Title: argH (Argininosuccinate lyase) in Akkermansia muciniphila

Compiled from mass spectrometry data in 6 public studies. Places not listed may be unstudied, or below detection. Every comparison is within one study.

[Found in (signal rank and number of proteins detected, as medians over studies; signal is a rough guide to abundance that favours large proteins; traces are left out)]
cultured cells — rank 320 of 1300 (5 studies, 180 to 490)

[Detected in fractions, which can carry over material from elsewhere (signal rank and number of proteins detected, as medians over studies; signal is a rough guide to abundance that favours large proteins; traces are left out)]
cultured cells, EV-free supernatant — rank 140 of 1000 (1 study)

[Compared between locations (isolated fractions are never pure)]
extracellular vesicles vs EV-free supernatant, in secreted fractions of Akkermansia muciniphila culture medium: 55-fold lower (n=3)